== Rattus norvegicus Exosc3 – Ribosomal RNA-processing protein 40 ==

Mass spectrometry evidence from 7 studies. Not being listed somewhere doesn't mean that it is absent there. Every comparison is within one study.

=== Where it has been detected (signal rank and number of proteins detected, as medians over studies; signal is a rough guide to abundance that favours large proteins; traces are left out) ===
INS-1 cells [#2500 of 5000 (1 study)]
heart primordium [#4200 of 7200 (1 study)]
NR8383 cells [#3900 of 6000 (1 study)]
neurointermediate lobe of pituitary [#4200 of 7000 (1 study)]
INS-1E cells [#5300 of 10000 (1 study)]
bone marrow mesenchymal stromal cells [#4600 of 7300 (1 study)]
primitive heart tube [#4700 of 7100 (1 study)]

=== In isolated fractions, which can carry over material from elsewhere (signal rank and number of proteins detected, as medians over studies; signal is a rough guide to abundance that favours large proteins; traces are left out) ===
INS-1E cells, nucleus [#2400 of 9300 (1 study)]

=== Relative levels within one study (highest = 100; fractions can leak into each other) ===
fractions of INS-1E cells: nucleus 100, membranes 28, whole 24, cytoplasm 13

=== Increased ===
membrane-enriched fraction of rat L6 myoblast cell line differentiated into myotubes | 3 days of differentiation vs undifferentiated myoblasts | 1.4x (n=3)
membrane-enriched fraction of rat L6 myoblast cell line differentiated into myotubes | 7-day myotubes vs undifferentiated myoblasts | 1.8x (n=3)

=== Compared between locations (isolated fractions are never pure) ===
Rattus norvegicus INS-1E cells | cytoplasm vs total lysate | 2.2x lower (n=3)
Rattus norvegicus INS-1E cells | nucleus vs total lysate | 4x higher (n=3)